== SM 36:4;O3 ==

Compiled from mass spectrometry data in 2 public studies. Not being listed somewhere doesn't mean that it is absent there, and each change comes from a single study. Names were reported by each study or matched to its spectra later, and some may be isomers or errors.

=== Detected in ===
  HEK293 cells (Homo sapiens) — 1 study
  testis (Mus musculus) — 1 study
  lung (Mus musculus) — 1 study